**Caenorhabditis elegans exos-3 – EXOSome (Multiexonuclease complex) component**

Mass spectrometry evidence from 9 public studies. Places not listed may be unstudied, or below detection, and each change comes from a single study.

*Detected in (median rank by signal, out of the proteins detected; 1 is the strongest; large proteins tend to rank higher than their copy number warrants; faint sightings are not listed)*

* gonad — rank 1600 of 2500 (1 study)
* whole animal — rank 2600 of 5500 (2 studies, 2300 to 2800)
* whole organism — rank 2900 of 5200 (2 studies, 2200 to 3500)
* young adult — rank 3200 of 5200 (2 studies, 2800 to 3700)
* whole body — rank 3300 of 5100 (2 studies, 3200 to 3400)

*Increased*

* whole adult Caenorhabditis elegans worms fed E. coli HT115; ncl-1 RNAi vs control RNAi at adult day 12: 1.7x (n=5)

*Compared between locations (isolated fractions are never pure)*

* Caenorhabditis elegans; gonad vs intestine, tissue pooled from five worms: 9.4x higher (n=4)